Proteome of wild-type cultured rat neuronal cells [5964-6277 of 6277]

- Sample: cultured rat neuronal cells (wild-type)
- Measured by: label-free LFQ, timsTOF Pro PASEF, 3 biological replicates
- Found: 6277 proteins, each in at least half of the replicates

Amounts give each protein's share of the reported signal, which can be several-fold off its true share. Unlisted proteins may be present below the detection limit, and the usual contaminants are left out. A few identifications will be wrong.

Gene	Description	Amount (ppm)
Ip6k1	Inositol hexakisphosphate kinase 1	5.1
Cul9	Cullin-9	5
Nsun5	28S rRNA (cytosine-C(5))-methyltransferase	5
Top2a	DNA topoisomerase 2-alpha	5
Pigq	Phosphatidylinositol glycan anchor biosynthesis, class Q	5
Nol4l	Nucleolar protein 4-like	5
Commd6	COMM domain-containing protein 6	5
Sigirr	Single Ig IL-1-related receptor	5
Pcdhga10	Protocadherin gamma a10	5
Rad54l2	RAD54 like 2	5
Atg2b	Autophagy related 2B	5
Depdc5	DEP domain containing 5, GATOR1 subcomplex subunit	5
Crybg3	Crystallin beta-gamma domain containing 3	5
Cd99l2	CD99 antigen-like protein 2	5
Kctd6	Potassium channel tetramerization domain containing 6	4.9
Tepsin	AP-4 complex accessory subunit Tepsin	4.9
Tango6	Transport and golgi organization 6 homolog	4.9
Fbh1	F-box DNA helicase 1	4.9
Cend1	Cell cycle exit and neuronal differentiation protein 1	4.9
Kdm3a	Lysine-specific demethylase 3A	4.9
Rxrb	Retinoic acid receptor RXR-beta	4.9
Fhip1b	FHF complex subunit HOOK-interacting protein 1B	4.9
Thnsl2	Threonine synthase-like 2	4.9
Cgrrf1	Cell growth regulator with RING finger domain protein 1	4.8
Sharpin	Sharpin	4.8
Kiaa0319l	KIAA0319 like	4.8
Smg5	Nonsense-mediated mRNA decay factor	4.8
Adam15	Disintegrin and metalloproteinase domain-containing protein 15	4.8
Sun1	Unc-84 homolog A (C. elegans)	4.8
Spire1	Spire-type actin nucleation factor 1	4.8
Rtkn	Rhotekin	4.8
Ppp1r13b	Protein phosphatase 1, regulatory subunit 13B	4.8
Brd8	Bromodomain-containing protein 8	4.8
Fanci	FA complementation group I	4.8
P3h1	Prolyl 3-hydroxylase 1	4.8
Rbpms	RNA-binding protein with multiple splicing	4.7
Pik3c2b	Phosphatidylinositol-4-phosphate 3-kinase, catalytic subunit type 2 beta	4.7
Abcc5	ATP-binding cassette sub-family C member 5	4.7
Caskin2	Caskin-2	4.7
LOC100911790		4.7
Thap11	THAP domain-containing protein 11	4.7
Gpatch8	G patch domain containing 8	4.7
Homer2	Homer protein homolog 2	4.7
Hells	Proliferation-associated SNF2-like protein	4.7
Ehbp1	EH domain binding protein 1	4.6
Dis3l	DIS3-like exonuclease 1	4.6
LOC288913	Leydig cell tumor 10 kDa protein	4.6
Stx17	Syntaxin-17	4.6
Ago3	Protein argonaute	4.6
Rlim	RING-type E3 ubiquitin transferase	4.6
Zscan22	Zinc finger and SCAN domain containing 22	4.6
Rfxap	Regulatory factor X-associated protein	4.6
Ints12	Integrator complex subunit 12	4.6
Taf4	TATA-box binding protein associated factor 4	4.6
Tmem94	Transmembrane protein 94	4.6
Ctdsp1	protein-serine/threonine phosphatase	4.5
Gca	Grancalcin	4.5
Lpin2	phosphatidate phosphatase	4.5
Rnf149	Ring finger protein 149	4.5
Coq10a	Coenzyme Q-binding protein COQ10 homolog B, mitochondrial	4.5
Mocos	Molybdenum cofactor sulfurase	4.5
C19h1orf198	Similar to human chromosome 1 open reading frame 198	4.5
Cyth1	Cytohesin-1	4.5
Spc25	Kinetochore protein Spc25	4.5
Cenpv	Centromere protein V	4.5
B3gnt3	Hexosyltransferase	4.5
Bcl10	B-cell lymphoma/leukemia 10	4.4
Mb21d2	Nucleotidyltransferase MB21D2	4.4
Lig4	DNA ligase	4.4
Simc1	SUMO-interacting motif-containing protein 1	4.4
Aven		4.4
Tia1	Cytotoxic granule associated RNA binding protein TIA1	4.4
Dnajc16	DnaJ homolog subfamily C member 16	4.4
Tent4b	Terminal nucleotidyltransferase 4B	4.4
Usp27x	Ubiquitin carboxyl-terminal hydrolase	4.4
Cluap1	Clusterin-associated protein 1	4.4
Nuf2	Kinetochore protein Nuf2	4.4
Dcaf17	DDB1- and CUL4-associated factor 17	4.4
Kbtbd6	Kelch repeat and BTB (POZ) domain containing 7	4.4
Ifih1	Interferon-induced helicase C domain-containing protein 1	4.3
Ccser2	Coiled-coil serine-rich protein 2	4.3
Cdc34	Cell division cycle 34, ubiqiutin conjugating enzyme	4.3
Gmip	Gem-interacting protein	4.3
Ift80	Intraflagellar transport protein 80 homolog	4.3
Ift88	Intraflagellar transport protein 88 homolog	4.2
Cilp2	Cartilage intermediate layer protein 2	4.2
Ptrhd1	peptidyl-tRNA hydrolase	4.2
Ddx55	ATP-dependent RNA helicase	4.2
Tut7	RNA uridylyltransferase	4.2
Gramd1b	GRAM domain containing 1B	4.2
Snx25	Sorting nexin 25	4.2
Sugp2	SURP and G patch domain containing 2	4.2
Eola2	Endothelium and lymphocyte associated ASCH domain 2	4.2
Ftsj1	Putative tRNA (cytidine(32)/guanosine(34)-2-O)-methyltransferase	4.2
Msantd2	Myb/SANT DNA binding domain containing 2	4.2
Gxylt1	Glucoside xylosyltransferase 1	4.1
Wdfy3	WD repeat and FYVE domain-containing protein 3	4.1
Shb	SH2 domain containing adaptor protein B	4.1
Alkbh3	Alpha-ketoglutarate-dependent dioxygenase alkB homolog 3	4.1
Dhx8	ATP-dependent RNA helicase DHX8	4.1
Smarcd3	SWI/SNF related, matrix associated, actin dependent regulator of chromatin, subfamily d, member 3	4.1
Papolg	polynucleotide adenylyltransferase	4.1
Casz1	Castor zinc finger 1	4.1
Rbl1	Retinoblastoma-like protein 1	4.1
Polr3k	DNA-directed RNA polymerase subunit	4.1
Wwox	WW domain-containing oxidoreductase	4.1
Nudt12	NAD-capped RNA hydrolase NUDT12	4.1
Glmn	Glomulin, FKBP associated protein	4.1
Ppp2r5c		4.1
Fchsd2	F-BAR and double SH3 domains protein 2	4.1
Supt7l		4.1
Cnot6l	poly(A)-specific ribonuclease	4
Uaca	Uveal autoantigen with coiled-coil domains and ankyrin repeats	4
Zfyve9	Zinc finger FYVE domain-containing protein	4
Fbxo4	F-box only protein 4	4
Cand2	Cullin-associated NEDD8-dissociated protein 2	3.9
Nova1	RNA-binding protein Nova-1	3.9
Chd6	Chromodomain-helicase-DNA-binding protein 6	3.9
Mgat4b	Alpha-1,3-mannosyl-glycoprotein 4-beta-N-acetylglucosaminyltransferase B	3.9
Tecpr2	Tectonin beta-propeller repeat containing 2	3.9
Als2	Alsin	3.9
Alg14	UDP-N-acetylglucosamine transferase subunit ALG14	3.9
Tmcc2	Transmembrane and coiled-coil domain family 2	3.8
Pwp2	Periodic tryptophan protein 2 homolog	3.8
Ercc6	DNA excision repair protein ERCC-6	3.8
Marf1	Meiosis regulator and mRNA stability factor 1	3.8
Kctd9	BTB/POZ domain-containing protein KCTD9	3.8
Antkmt	Adenine nucleotide translocase lysine methyltransferase	3.8
Zfp451	Zinc finger protein 451	3.8
Rab3il1	Guanine nucleotide exchange factor for Rab-3A	3.8
Dxo	Decapping and exoribonuclease protein	3.8
Fes	Tyrosine-protein kinase	3.7
Rps6kc1	non-specific serine/threonine protein kinase	3.7
Rrn3	Rrn3 protein	3.7
Rbm7	Rbm7 protein	3.7
Dck	Deoxycytidine kinase	3.7
Tmem102	Transmembrane protein 102	3.7
Sike1	Suppressor of IKBKE 1	3.7
Hdhd3		3.7
Tbc1d25	TBC1 domain family member 25	3.7
Nav1	Neuron navigator 1	3.7
Ss18l1	Calcium-responsive transcription coactivator	3.7
Pbxip1	Pre-B-cell leukemia transcription factor-interacting protein 1	3.6
Pi4k2b	Phosphatidylinositol 4-kinase type 2-beta	3.6
Hectd2	HECT-type E3 ubiquitin transferase	3.6
Lztr1		3.6
Prkdc	DNA-dependent protein kinase catalytic subunit	3.6
Tmem248	Transmembrane protein 248	3.6
Dars2	Aspartate--tRNA ligase, mitochondrial	3.5
Pcdhb16	Protocadherin beta 17	3.5
Tgfbr1	TGF-beta receptor type-1	3.5
Nr2f2	COUP transcription factor 2	3.5
Heatr1	HEAT repeat-containing protein 1	3.5
Leng9		3.5
Pcolce2	Procollagen C-endopeptidase enhancer 2	3.5
Ivns1abp	Influenza virus NS1A binding protein	3.5
Rab26	Ras-related protein Rab-26	3.5
Gnaz	Guanine nucleotide-binding protein G(z) subunit alpha	3.5
Ankrd10		3.5
Osbp2	Oxysterol-binding protein	3.4
Arl2bp	ADP-ribosylation factor-like protein 2-binding protein	3.4
Usp28	Ubiquitin carboxyl-terminal hydrolase 28	3.4
Nr2c2	Nuclear receptor subfamily 2 group C member 2	3.4
Zfp771	Zinc finger protein 771	3.4
Ddx49	Probable ATP-dependent RNA helicase DDX49	3.3
Mycbp		3.3
Mxra8	Matrix remodeling-associated protein 8	3.3
Tex2	Testis expressed 2	3.3
Acvr2a/Acvr2b	Activin receptor type-2A	3.3
Wdr62	WD repeat domain 62	3.3
Hus1	Checkpoint protein	3.3
Myl6b		3.3
Vps37c	VPS37C subunit of ESCRT-I	3.3
Itfg2	Integrin alpha FG-GAP repeat containing 2	3.3
Q64LD0	RNA helicase	3.3
Zbtb7a	Zinc finger and BTB domain-containing protein 7A	3.2
Chd2	Chromodomain helicase DNA binding protein 2	3.2
Kctd1	BTB/POZ domain-containing protein KCTD1	3.2
Arhgef10	Rho guanine nucleotide exchange factor 10	3.2
Cmip	C-Maf-inducing protein	3.2
Fam168a	Family with sequence similarity 168, member A	3.2
Slc41a2	Solute carrier family 41 member	3.2
Tnfaip1	BTB/POZ domain-containing adapter for CUL3-mediated RhoA degradation protein 2	3.2
Taf6	Transcription initiation factor TFIID subunit 6	3.2
Ntpcr	Nucleoside-triphosphatase, cancer-related	3.2
Qser1	Glutamine and serine rich 1	3.2
Phkb	Phosphorylase b kinase regulatory subunit	3.2
Alas1	5-aminolevulinate synthase, non-specific, mitochondrial	3.1
Rab15	Ras-related protein Rab-15	3.1
Tada3	Transcriptional adapter 3	3.1
Zfp512b	Zinc finger protein 512B	3.1
Timm10	Mitochondrial import inner membrane translocase subunit Tim10	3.1
Rnaset2	Ribonuclease T2	3.1
Amot		3.1
Il1rn	Interleukin-1 receptor antagonist protein	3.1
Zfp280d	Zinc finger protein 280D	3
Zhx1	Zinc fingers and homeoboxes protein 1	3
Nat1	Arylamine N-acetyltransferase 1	3
Cdkal1	tRNA-t(6)A37 methylthiotransferase	3
Mat1a	S-adenosylmethionine synthase isoform type-1	3
Msh6	DNA mismatch repair protein	3
Irs1	Insulin receptor substrate 1	3
Zmat3	Zinc finger matrin-type protein 3	2.9
Foxp1	Forkhead box protein P1	2.9
Rbm45	RNA-binding protein 45	2.9
Tjap1	Tight junction associated protein 1	2.9
Tbc1d7	TBC1 domain family member 7	2.9
Polr1g	DNA-directed RNA polymerase I subunit RPA34	2.9
Dzank1	Double zinc ribbon and ankyrin repeat-containing protein 1	2.9
Tpgs2	Tubulin polyglutamylase complex subunit 2	2.9
Kdm8	Bifunctional peptidase and arginyl-hydroxylase JMJD5	2.9
Klhl36	Kelch-like protein 36	2.9
Frmd8	FERM domain-containing protein 8	2.8
Kif23	Kinesin-like protein	2.8
Yeats2	YEATS domain containing 2	2.8
Adm	Pro-adrenomedullin	2.8
Uxt	Protein UXT	2.8
Chpf2	Hexosyltransferase	2.8
Hpdl	4-hydroxyphenylpyruvate dioxygenase-like protein	2.8
Pigb	Mannosyltransferase	2.8
Ndufaf6	NADH dehydrogenase (ubiquinone) complex I, assembly factor 6	2.8
Acad11	Acyl-CoA dehydrogenase family member 11	2.8
Fam83d	Family with sequence similarity 83, member D	2.7
Pctp	Phosphatidylcholine transfer protein	2.7
Ifi44	Interferon-induced protein 44	2.7
Rad9a	Cell cycle checkpoint control protein	2.7
Cdk19	cyclin-dependent kinase	2.7
Nop53	Ribosome biogenesis protein NOP53	2.7
Frs2	Fibroblast growth factor receptor substrate 2	2.7
A0A0G2K4D5		2.7
Txndc11	Thioredoxin domain containing 11	2.6
Cdc123	Translation initiation factor eIF2 assembly protein	2.6
Cdk5rap1	Mitochondrial tRNA methylthiotransferase CDK5RAP1	2.6
Tmem151a	Transmembrane protein 151A	2.6
Actr5	Actin-related protein 5	2.6
Clasrp	CLK4-associating serine/arginine rich protein	2.5
Hddc3	Guanosine-3',5'-bis(diphosphate) 3'-pyrophosphohydrolase MESH1	2.5
Vangl2	Vang-like protein 2	2.5
Gcfc2	GC-rich sequence DNA-binding factor 2	2.5
Tbc1d14	TBC1 domain family member 14	2.4
Smc5	Structural maintenance of chromosomes protein 5	2.4
Pnkd		2.4
Tada1	Transcriptional adapter 1	2.4
Phlpp2	PH domain leucine-rich repeat-containing protein phosphatase 2	2.4
Rab43	Ras-related protein Rab-43	2.4
Mettl21a	Protein N-lysine methyltransferase METTL21A	2.4
Zfp516	Zinc finger protein 516	2.3
Dgkz	Diacylglycerol kinase zeta	2.3
Zfp655	Zinc finger protein 655	2.3
Dok1	Docking protein 1	2.3
Ldah	Lipid droplet-associated hydrolase	2.3
Pgap4	GPI-N-acetylgalactosamine transferase PGAP4	2.3
Cfap298	Cilia- and flagella-associated protein 298	2.3
Phka1	Phosphorylase b kinase regulatory subunit alpha, skeletal muscle isoform	2.3
Tk1	Thymidine kinase, cytosolic	2.3
Tbc1d2	TBC1 domain family member 2A	2.2
Hdac8	Histone deacetylase 8	2.1
Caprin2	Caprin family member 2	2.1
Sec14l3	SEC14-like protein 3	2.1
Slc9a8	Sodium/hydrogen exchanger 8	2.1
Polr3g	RNA polymerase III subunit G	2.1
Ehmt1	Euchromatic histone lysine methyltransferase 1	2.1
Edem2	alpha-1,2-Mannosidase	2.1
Osbpl7	Oxysterol-binding protein	2.1
Nme6	Nucleoside diphosphate kinase 6	2.1
Slc35c2	Solute carrier family 35 member C2	2
Otud5	OTU domain-containing protein 5	2
Anxa8	Annexin A8	1.9
E2f4	E2F transcription factor 4	1.9
Ddx28	RNA helicase	1.9
Magee1	Melanoma-associated antigen E1	1.9
Rab7b	Ras-related protein Rab-7b	1.9
Pan2	PAN2-PAN3 deadenylation complex catalytic subunit Pan2	1.9
Ift140	Intraflagellar transport protein 140 homolog	1.9
Iqsec2	IQ motif and Sec7 domain ArfGEF 2	1.9
Coro2a	Coronin	1.9
C1galt1	Glycoprotein-N-acetylgalactosamine 3-beta-galactosyltransferase 1	1.8
Faap100	FA core complex associated protein 100	1.8
Cblb	E3 ubiquitin-protein ligase CBL-B	1.7
Dvl1	Segment polarity protein dishevelled homolog DVL-1	1.7
Tmem176b	Transmembrane protein 176B	1.7
Plekha7	Pleckstrin homology domain containing A7	1.7
B4galt3	Beta-1,4-galactosyltransferase 3	1.7
Mtnap1	Mitochondrial nucleoid associated protein 1	1.7
Smc6	Structural maintenance of chromosomes protein 6	1.6
Ube3b	Ubiquitin-protein ligase E3B	1.6
Rgs10	Regulator of G-protein signaling 10	1.6
Ift20	Intraflagellar transport 20	1.6
Usp13	Ubiquitin carboxyl-terminal hydrolase	1.6
Ezh1	[histone H3]-lysine(27) N-trimethyltransferase	1.5
Map3k6	mitogen-activated protein kinase kinase kinase	1.5
Lamb2	Laminin subunit beta-2	1.5
Gria2	Glutamate receptor 2	1.5
Rbm15b	Putative RNA-binding protein 15B	1.5
Kif13a	Kinesin-like protein	1.5
Atf6	Cyclic AMP-dependent transcription factor ATF-6 alpha	1.4
Ssna1	SS nuclear autoantigen 1	1.4
Sec14l1	SEC14-like lipid binding 1	1.4
Polg	DNA polymerase subunit gamma-1	1.3
Yap1	Transcriptional coactivator YAP1	1.3
Unc13b/Unc13a/Unc13c	Protein unc-13 homolog B	1.3
Slc30a3	Probable proton-coupled zinc antiporter SLC30A3	1.3
Rgp1	RGP1 homolog, RAB6A GEF complex partner 1	1.2
Mtss1	MTSS I-BAR domain containing 1	1.2
Mrm2	rRNA methyltransferase 2, mitochondrial	1.2
Nudt17	m7GpppN-mRNA hydrolase NUDT17	1.2
Fbxl8	F-box and leucine-rich repeat protein 8	1.1
Rad18	E3 ubiquitin-protein ligase RAD18	1.1
Lamc1	Laminin subunit gamma-1	1.1
Pbx2	Pre-B-cell leukemia transcription factor 2	1
Pyroxd1	Pyridine nucleotide-disulfide oxidoreductase domain-containing protein 1	1
Ahctf1	AT hook containing transcription factor 1	1
Nemp1	Nuclear envelope integral membrane protein 1	1
Jmjd8	JmjC domain-containing protein 8	0.75